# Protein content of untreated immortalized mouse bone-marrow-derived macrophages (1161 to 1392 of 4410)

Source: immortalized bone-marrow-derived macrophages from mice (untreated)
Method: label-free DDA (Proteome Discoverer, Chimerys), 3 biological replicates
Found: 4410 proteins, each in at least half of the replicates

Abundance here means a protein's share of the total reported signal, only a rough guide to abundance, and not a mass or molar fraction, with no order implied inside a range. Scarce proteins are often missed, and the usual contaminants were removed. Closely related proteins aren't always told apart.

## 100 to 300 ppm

| symbol | accession | protein name |
| --- | --- | --- |
| Abi1 | Q8CBW3 | Abl interactor 1 |
| Adi1 | Q99JT9 | Acireductone dioxygenase |
| Aip | O08915 | AH receptor-interacting protein |
| Anp32e | P97822 | Acidic leucine-rich nuclear phosphoprotein 32 family member E |
| Ap1g1 | P22892 | AP-1 complex subunit gamma-1 |
| Ap1m1 | P35585 | AP-1 complex subunit mu-1 |
| Arf6 | P62331 | ADP-ribosylation factor 6 |
| Atp5pd | Q9DCX2 | ATP synthase peripheral stalk subunit d, mitochondrial |
| Atxn2 | O70305 | Ataxin-2 |
| Bag2 | Q91YN9 | BAG family molecular chaperone regulator 2 |
| Bid | P70444 | BH3-interacting domain death agonist |
| Bola1 | Q9D8S9 | BolA-like protein 1 |
| Bpnt1 | Q9Z0S1 | 3'(2'),5'-bisphosphate nucleotidase 1 |
| Casp8 | O89110 | Caspase-8 |
| Cd68 | P31996 | Macrosialin |
| Clns1a | Q61189 | Methylosome subunit pICln |
| Cops3 | O88543 | COP9 signalosome complex subunit 3 |
| Cops6 | O88545 | COP9 signalosome complex subunit 6 |
| Copz1 | P61924 | Coatomer subunit zeta-1 |
| Coro1b | Q9WUM3 | Coronin-1B |
| Dazap1 | Q9JII5 | DAZ-associated protein 1 |
| Ddx18 | Q8K363 | ATP-dependent RNA helicase DDX18 |
| Dock7 | Q8R1A4 | Dedicator of cytokinesis protein 7 |
| Drg2 | Q9QXB9 | Developmentally-regulated GTP-binding protein 2 |
| Dstn | Q9R0P5 | Destrin |
| Dtd2 | Q8BHA3 | D-aminoacyl-tRNA deacylase 2 |
| Elac2 | Q80Y81 | Zinc phosphodiesterase ELAC protein 2 |
| Eno3 | P21550 | Beta-enolase |
| Erp44 | Q9D1Q6 | Endoplasmic reticulum resident protein 44 |
| Flii | Q9JJ28 | Protein flightless-1 homolog |
| Glb1 | P23780 | Beta-galactosidase |
| Gmpr2 | Q99L27 | GMP reductase 2 |
| Grn | P28798 | Progranulin |
| Gusb | P12265 | Beta-glucuronidase |
| Hat1 | Q8BY71 | Histone acetyltransferase type B catalytic subunit |
| Idi1 | P58044 | Isopentenyl-diphosphate Delta-isomerase 1 |
| Ifi211 | P0DOV1 | Interferon-activable protein 211 |
| Ik | Q9Z1M8 | Protein Red |
| Larp7 | Q05CL8 | La-related protein 7 |
| Lipa | Q9Z0M5 | Lysosomal acid lipase/cholesteryl ester hydrolase |
| Magoh | P61327 | Protein mago nashi homolog |
| Man2b1 | O09159 | Lysosomal alpha-mannosidase |
| Mapkapk2 | P49138 | MAP kinase-activated protein kinase 2 |
| Mettl16 | Q9CQG2 | RNA N(6)-adenosine-methyltransferase METTL16 |
| Mpp1 | P70290 | 55 kDa erythrocyte membrane protein |
| Nisch | Q80TM9 | Nischarin |
| Nln | Q91YP2 | Neurolysin, mitochondrial |
| Nono | Q99K48 | Non-POU domain-containing octamer-binding protein |
| Npm3 | Q9CPP0 | Nucleoplasmin-3 |
| Ogfr | Q99PG2 | Opioid growth factor receptor |
| Pdcd5 | P56812 | Programmed cell death protein 5 |
| Pfdn1 | Q9CWM4 | Prefoldin subunit 1 |
| Pfkm | P47857 | ATP-dependent 6-phosphofructokinase, muscle type |
| Pgm2 | Q7TSV4 | Phosphopentomutase |
| Pi4k2a | Q2TBE6 | Phosphatidylinositol 4-kinase type 2-alpha |
| Plod2 | Q9R0B9 | Procollagen-lysine,2-oxoglutarate 5-dioxygenase 2 |
| Pmpca | Q9DC61 | Mitochondrial-processing peptidase subunit alpha |
| Pmpcb | Q9CXT8 | Mitochondrial-processing peptidase subunit beta |
| Polr2b | Q8CFI7 | DNA-directed RNA polymerase II subunit RPB2 |
| Ppp1cc | P63087 | Serine/threonine-protein phosphatase PP1-gamma catalytic subunit |
| Ppp2r5c | Q60996 | Serine/threonine-protein phosphatase 2A 56 kDa regulatory subunit gamma isoform |
| Prpf31 | Q8CCF0 | U4/U6 small nuclear ribonucleoprotein Prp31 |
| Pura | P42669 | Transcriptional activator protein Pur-alpha |
| Pus7 | Q91VU7 | Pseudouridylate synthase 7 homolog |
| Qdpr | Q8BVI4 | Dihydropteridine reductase |
| Rab2a | P53994 | Ras-related protein Rab-2A |
| Rabggta | Q9JHK4 | Geranylgeranyl transferase type-2 subunit alpha |
| Rpn1 | Q91YQ5 | Dolichyl-diphosphooligosaccharide--protein glycosyltransferase subunit 1 |
| Rrp1b | Q91YK2 | Ribosomal RNA processing protein 1 homolog B |
| Rsu1 | Q01730 | Ras suppressor protein 1 |
| Sbds | P70122 | Ribosome maturation protein SBDS |
| Septin9 | Q80UG5 | Septin-9 |
| Sh3glb1 | Q9JK48 | Endophilin-B1 |
| Smarcc1 | P97496 | SWI/SNF complex subunit SMARCC1 |
| Snw1 | Q9CSN1 | SNW domain-containing protein 1 |
| Snx17 | Q8BVL3 | Sorting nexin-17 |
| Tbl3 | Q8C4J7 | Transducin beta-like protein 3 |
| Thada | A8C756 | tRNA (32-2'-O)-methyltransferase regulator THADA |
| Themis2 | Q91YX0 | Protein THEMIS2 |
| Timm44 | O35857 | Mitochondrial import inner membrane translocase subunit TIM44 |
| Tnpo3 | Q6P2B1 | Transportin-3 |
| Tuba4a | P68368 | Tubulin alpha-4A chain |
| Ube2i | P63280 | SUMO-conjugating enzyme UBC9 |
| Ube4b | Q9ES00 | Ubiquitin conjugation factor E4 B |
| Ubtf | P25976 | Nucleolar transcription factor 1 |
| Usp15 | Q8R5H1 | Ubiquitin carboxyl-terminal hydrolase 15 |
| Vbp1 | P61759 | Prefoldin subunit 3 |
| Vps52 | Q8C754 | Vacuolar protein sorting-associated protein 52 homolog |
| Ybx3 | Q9JKB3 | Y-box-binding protein 3 |
| Znf207 | Q9JMD0 | BUB3-interacting and GLEBS motif-containing protein ZNF207 |

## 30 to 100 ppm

| gene | accession | description |
| --- | --- | --- |
| Aacs | Q9D2R0 | Acetoacetyl-CoA synthetase |
| Abr | Q5SSL4 | Active breakpoint cluster region-related protein |
| Acad9 | Q8JZN5 | Complex I assembly factor ACAD9, mitochondrial |
| Akr1e2 | Q9DCT1 | 1,5-anhydro-D-fructose reductase |
| Alcam | Q61490 | CD166 antigen |
| Ap2m1 | P84091 | AP-2 complex subunit mu |
| Aqr | Q8CFQ3 | RNA helicase aquarius |
| Araf | P04627 | Serine/threonine-protein kinase A-Raf |
| Arf4 | P61750 | ADP-ribosylation factor 4 |
| Arg1 | Q61176 | Arginase-1 |
| Atp2b1 | G5E829 | Plasma membrane calcium-transporting ATPase 1 |
| Bag1 | Q60739 | BAG family molecular chaperone regulator 1 |
| Bin2 | D3Z6Q9 | Bridging integrator 2 |
| C3 | P01027 | Complement C3 |
| Capns1 | O88456 | Calpain small subunit 1 |
| Casp3 | P70677 | Caspase-3 |
| Cast | P51125 | Calpastatin |
| Cc2d1b | Q8BRN9 | Coiled-coil and C2 domain-containing protein 1B |
| Ccs | Q9WU84 | Copper chaperone for superoxide dismutase |
| Chmp5 | Q9D7S9 | Charged multivesicular body protein 5 |
| Ciao3 | Q7TMW6 | Cytosolic iron-sulfur assembly component 3 |
| Cmas | Q99KK2 | N-acylneuraminate cytidylyltransferase |
| Commd3 | Q63829 | COMM domain-containing protein 3 |
| Cops5 | O35864 | COP9 signalosome complex subunit 5 |
| Cops8 | Q8VBV7 | COP9 signalosome complex subunit 8 |
| Cox6b1 | P56391 | Cytochrome c oxidase subunit 6B1 |
| Cpsf1 | Q9EPU4 | Cleavage and polyadenylation specificity factor subunit 1 |
| Cpsf6 | Q6NVF9 | Cleavage and polyadenylation specificity factor subunit 6 |
| Crtap | Q9CYD3 | Cartilage-associated protein |
| Cstf1 | Q99LC2 | Cleavage stimulation factor subunit 1 |
| Ctbp2 | P56546 | C-terminal-binding protein 2 |
| Ctsl | P06797 | Procathepsin L |
| Ctss | O70370 | Cathepsin S |
| Cul1 | Q9WTX6 | Cullin-1 |
| Cul2 | Q9D4H8 | Cullin-2 |
| Dck | P43346 | Deoxycytidine kinase |
| Ddx24 | Q9ESV0 | ATP-dependent RNA helicase DDX24 |
| Diaph1 | O08808 | Protein diaphanous homolog 1 |
| Dok2 | O70469 | Docking protein 2 |
| Eef1e1 | Q9D1M4 | Eukaryotic translation elongation factor 1 epsilon-1 |
| Eif1 | P48024 | Eukaryotic translation initiation factor 1 |
| Eif3k | Q9DBZ5 | Eukaryotic translation initiation factor 3 subunit K |
| Elp2 | Q91WG4 | Elongator complex protein 2 |
| Emg1 | O35130 | Ribosomal RNA small subunit methyltransferase NEP1 |
| Exoc2 | Q9D4H1 | Exocyst complex component 2 |
| Fam50a | Q9WV03 | Protein FAM50A |
| Far1 | Q922J9 | Fatty acyl-CoA reductase 1 |
| Gaa | P70699 | Lysosomal alpha-glucosidase |
| Gas7 | Q60780 | Growth arrest-specific protein 7 |
| Glg1 | Q61543 | Golgi apparatus protein 1 |
| Gns | Q8BFR4 | N-acetylglucosamine-6-sulfatase |
| Gpd1l | Q3ULJ0 | Glycerol-3-phosphate dehydrogenase 1-like protein |
| Gtf2b | P62915 | Transcription initiation factor IIB |
| Gtpbp4 | Q99ME9 | GTP-binding protein 4 |
| Hdac1 | O09106 | Histone deacetylase 1 |
| Hip1 | Q8VD75 | Huntingtin-interacting protein 1 |
| Hmga2 | P52927 | High mobility group protein HMGI-C |
| Hmgcs1 | Q8JZK9 | Hydroxymethylglutaryl-CoA synthase, cytoplasmic |
| Hnrnpll | Q921F4 | Heterogeneous nuclear ribonucleoprotein L-like |
| Iars2 | Q8BIJ6 | Isoleucine--tRNA ligase, mitochondrial |
| Ifit3 | Q64345 | Interferon-induced protein with tetratricopeptide repeats 3 |
| Ilk | O55222 | Scaffold protein ILK |
| Kctd12 | Q6WVG3 | BTB/POZ domain-containing protein KCTD12 |
| Khdrbs1 | Q60749 | KH domain-containing, RNA-binding, signal transduction-associated protein 1 |
| Kpna3 | O35344 | Importin subunit alpha-4 |
| Larp4 | Q8BWW4 | La-related protein 4 |
| Lims1 | Q99JW4 | LIM and senescent cell antigen-like-containing domain protein 1 |
| Lsm4 | Q9QXA5 | U6 snRNA-associated Sm-like protein LSm4 |
| Luc7l2 | Q7TNC4 | Putative RNA-binding protein Luc7-like 2 |
| Marcksl1 | P28667 | MARCKS-related protein |
| Mesd | Q9ERE7 | LRP chaperone MESD |
| Mif | P34884 | Macrophage migration inhibitory factor |
| Mix23 | Q8R3Q6 | Protein MIX23 |
| Myo5a | Q99104 | Unconventional myosin-Va |
| Naa10 | Q9QY36 | N-alpha-acetyltransferase 10 |
| Nadk | P58058 | NAD kinase |
| Napg | Q9CWZ7 | Gamma-soluble NSF attachment protein |
| Nek9 | Q8K1R7 | Serine/threonine-protein kinase Nek9 |
| Nle1 | Q8VEJ4 | Notchless protein homolog 1 |
| Nomo1 | Q6GQT9 | BOS complex subunit NOMO1 |
| Nop14 | Q8R3N1 | Nucleolar protein 14 |
| Nploc4 | P60670 | Nuclear protein localization protein 4 homolog |
| Nub1 | P54729 | NEDD8 ultimate buster 1 |
| Nucb2 | P81117 | Nucleobindin-2 |
| Nup37 | Q9CWU9 | Nucleoporin Nup37 |
| Nup62 | Q63850 | Nuclear pore glycoprotein p62 |
| Nup88 | Q8CEC0 | Nuclear pore complex protein Nup88 |
| Nvl | Q9DBY8 | Nuclear valosin-containing protein-like |
| Parp9 | Q8CAS9 | Protein mono-ADP-ribosyltransferase PARP9 |
| Pes1 | Q9EQ61 | Pescadillo homolog |
| Pin1 | Q9QUR7 | Peptidyl-prolyl cis-trans isomerase NIMA-interacting 1 |
| Pkn1 | P70268 | Serine/threonine-protein kinase N1 |
| Pml | Q60953 | Protein PML |
| Pnkp | Q9JLV6 | Bifunctional polynucleotide phosphatase/kinase |
| Polr2c | P97760 | DNA-directed RNA polymerase II subunit RPB3 |
| Ppp1cb | P62141 | Serine/threonine-protein phosphatase PP1-beta catalytic subunit |
| Ppp1r18 | Q8BQ30 | Phostensin |
| Prpf4 | Q9DAW6 | U4/U6 small nuclear ribonucleoprotein Prp4 |
| Prpsap2 | Q8R574 | Phosphoribosyl pyrophosphate synthase-associated protein 2 |
| Psmb10 | O35955 | Proteasome subunit beta type-10 |
| Ranbp3 | Q9CT10 | Ran-binding protein 3 |
| Rfc2 | Q9WUK4 | Replication factor C subunit 2 |
| Rps6ka1 | P18653 | Ribosomal protein S6 kinase alpha-1 |
| Rrbp1 | Q99PL5 | Ribosome-binding protein 1 |
| Rrp9 | Q91WM3 | U3 small nucleolar RNA-interacting protein 2 |
| S100a13 | P97352 | Protein S100-A13 |
| Sar1b | Q9CQC9 | Small COPII coat GTPase SAR1B |
| Scfd1 | Q8BRF7 | Sec1 family domain-containing protein 1 |
| Sdcbp | O08992 | Syntenin-1 |
| Sec16a | E9QAT4 | Protein transport protein Sec16A |
| Skap2 | Q3UND0 | Src kinase-associated phosphoprotein 2 |
| Slc2a1 | P17809 | Solute carrier family 2, facilitated glucose transporter member 1 |
| Smarca4 | Q3TKT4 | SWI/SNF-related matrix-associated actin-dependent regulator of chromatin subfamily A member 4 |
| Smchd1 | Q6P5D8 | Structural maintenance of chromosomes flexible hinge domain-containing protein 1 |
| Smpdl3b | P58242 | Acid sphingomyelinase-like phosphodiesterase 3b |
| Snrpf | P62307 | Small nuclear ribonucleoprotein F |
| Spats2 | Q8K1N4 | Spermatogenesis-associated serine-rich protein 2 |
| Spin1 | Q61142 | Spindlin-1 |
| Srp54 | P14576 | Signal recognition particle subunit SRP54 |
| Srsf9 | Q9D0B0 | Serine/arginine-rich splicing factor 9 |
| Stom | P54116 | Stomatin |
| Strn | O55106 | Striatin |
| Supt6h | Q62383 | Transcription elongation factor SPT6 |
| Taok3 | Q8BYC6 | Serine/threonine-protein kinase TAO3 |
| Tes | P47226 | Testin |
| Tmpo | Q61033 | Lamina-associated polypeptide 2, isoforms alpha/zeta |
| Trappc3 | O55013 | Trafficking protein particle complex subunit 3 |
| Txndc12 | Q9CQU0 | Thioredoxin domain-containing protein 12 |
| Ube3a | O08759 | Ubiquitin-protein ligase E3A |
| Uqcrc2 | Q9DB77 | Cytochrome b-c1 complex subunit 2, mitochondrial |
| Usp24 | B1AY13 | Ubiquitin carboxyl-terminal hydrolase 24 |
| Usp4 | P35123 | Ubiquitin carboxyl-terminal hydrolase 4 |
| Vac14 | Q80WQ2 | Protein VAC14 homolog |
| Vamp8 | O70404 | Vesicle-associated membrane protein 8 |
| Vps11 | Q91W86 | Vacuolar protein sorting-associated protein 11 homolog |
| Wasf2 | Q8BH43 | Actin-binding protein WASF2 |
| Wdr3 | Q8BHB4 | WD repeat-containing protein 3 |
| Wdr75 | Q3U821 | WD repeat-containing protein 75 |
| Wdr77 | Q99J09 | Methylosome protein WDR77 |
| Wipf1 | Q8K1I7 | WAS/WASL-interacting protein family member 1 |
| Xpo5 | Q924C1 | Exportin-5 |
| Zpr1 | Q62384 | Zinc finger protein ZPR1 |